Anti-TRPC4/5 affinity purifications from mouse brain membranes: wild type versus TRPC1/4/5 triple knockout (CL-91 detergent)

TRPC1, TRPC4 and TRPC5 are calcium-permeable cation channel subunits that assemble into heteromeric channels in the brain. Plasma membrane-enriched fractions from the brains of 5- to 6-week-old mice were solubilized in the ComplexioLyte CL-91 detergent buffer. Channel complexes were then pulled down with several antibodies against TRPC4/5. Running the same purifications on brains from mice lacking all three subunits shows which co-purifying proteins depend on the channel being present.

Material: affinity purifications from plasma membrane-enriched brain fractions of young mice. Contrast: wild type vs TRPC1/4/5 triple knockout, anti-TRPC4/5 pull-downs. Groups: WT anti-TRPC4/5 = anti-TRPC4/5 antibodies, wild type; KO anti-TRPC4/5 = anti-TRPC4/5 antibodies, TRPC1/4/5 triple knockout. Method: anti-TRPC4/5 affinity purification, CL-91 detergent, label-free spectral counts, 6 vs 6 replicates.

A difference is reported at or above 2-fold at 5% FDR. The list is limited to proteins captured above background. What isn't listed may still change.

Of 709 proteins tested, 1 was higher and none lower in “WT anti-TRPC4/5” than in “KO anti-TRPC4/5”.

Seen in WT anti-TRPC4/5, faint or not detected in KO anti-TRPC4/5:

| Symbol | Accession | Name | Replicates detected |
| --- | --- | --- | --- |
| Trpc4 | Q9QUQ5 | Short transient receptor potential channel 4 | 6/6 |

TRPC4 is detected only in the wild-type purifications and not in the knockout, which confirms that the antibodies capture the native channel. Few other proteins pass as differing under this stringent comparison.